Title: Protein transport protein SEC23 D (SEC23D), Arabidopsis thaliana

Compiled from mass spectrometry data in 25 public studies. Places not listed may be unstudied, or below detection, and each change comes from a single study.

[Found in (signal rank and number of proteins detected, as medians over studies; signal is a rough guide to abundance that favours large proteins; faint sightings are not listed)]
- seed | rank 2200 of 7800 (1 study)
- root | rank 2100 of 6600 (5 studies, 1400 to 3000)
- mature pollen | rank 2000 of 3700 (1 study)
- cultured cells | rank 2400 of 5100 (2 studies, 2000 to 2900)
- shoot | rank 2800 of 6100 (2 studies, 1600 to 3900)
- seedling | rank 2500 of 5000 (7 studies, 2100 to 3400)
- leaf epidermis | rank 2200 of 3700 (1 study)
- cell suspension culture | rank 2600 of 4800 (1 study)
- whole plant | rank 4500 of 7700 (2 studies, 3100 to 5900)

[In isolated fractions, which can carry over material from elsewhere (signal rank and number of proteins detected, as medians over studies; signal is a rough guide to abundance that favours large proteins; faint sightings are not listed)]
- cell suspension culture, soluble fraction | rank 1400 of 6000 (1 study)

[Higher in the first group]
- 48 h white light vs 0 h (etiolated) — whole seedlings of Arabidopsis thaliana Col-0 grown 3 days in the dark — 2.6x (n=3)
- 72 h white light vs 0 h (etiolated) — whole seedlings of Arabidopsis thaliana Col-0 grown 3 days in the dark — 2.1x (n=3)
- 96 h white light vs 0 h (etiolated) — whole seedlings of Arabidopsis thaliana Col-0 grown 3 days in the dark — 2x (n=3)
- bpg2 mutant with heterozygous uS10c deletion vs wild type — 3-day-old Arabidopsis thaliana seedlings — 3.4x (n=3)
- var1-1 mutant vs wild type, under cold stress at 12 °C — whole Arabidopsis thaliana plants — 2.4x (n=3)
- carbon starvation vs control with carbon, in atg5 knockout — Arabidopsis thaliana plants — 1.6x (n=4)

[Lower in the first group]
- imbibed (48 h) vs after-ripened seeds, monosomal fraction — seeds of Arabidopsis thaliana accession Cvi-0 — 3.4x (n=3)

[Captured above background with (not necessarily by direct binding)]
- CASP1-TurboID vs plasma membrane TurboID (SYP122) — streptavidin pull-downs from roots of Arabidopsis thaliana seedlings fed biotin — 4.3x (n=3)
- PNET1-TurboID pull-down vs wild type — streptavidin pull-downs of biotinylated proteins from 4-day-old Arabidopsis thaliana seedlings — quantified only in PNET1-TurboID (n=2)